Rattus norvegicus Small integral membrane protein 26 (Smim26)

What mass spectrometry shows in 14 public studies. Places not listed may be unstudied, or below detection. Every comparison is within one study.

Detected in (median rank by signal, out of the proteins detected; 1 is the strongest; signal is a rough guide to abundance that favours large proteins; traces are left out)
• spermatocytes: rank 1200 of 4300 (1 study)
• spermatids: rank 1400 of 4200 (1 study)
• cardiomyocytes: rank 1600 of 4000 (1 study)
• kidney tubules: rank 2300 of 5900 (1 study)
• cerebral cortex: rank 2000 of 3900 (1 study)
• heart: rank 2300 of 4500 (4 studies, 1700 to 3100)
• testis: rank 2900 of 5600 (1 study)
• liver: rank 3100 of 5900 (2 studies, 1900 to 4400)
• atrial cardiomyocytes: rank 3000 of 4400 (1 study)
• cerebellum molecular layer: rank 3600 of 5100 (1 study)
• glomerulus: rank 4100 of 6200 (1 study)
• INS-1E cells: rank 5300 of 10000 (1 study)
• cultured neuronal cells: rank 4200 of 6300 (1 study)

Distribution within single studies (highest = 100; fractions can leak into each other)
• fractions of INS-1E cells: membranes 100, whole 38, nucleus 18

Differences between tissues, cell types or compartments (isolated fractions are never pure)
• membrane fraction vs total lysate [Rattus norvegicus INS-1E cells]: 2.1x higher (n=3)
• nucleus vs total lysate [Rattus norvegicus INS-1E cells]: 1.9x lower (n=3)
• tubules vs glomeruli, after ex vivo perifusion [Rattus norvegicus]: 4.9x higher (n=3)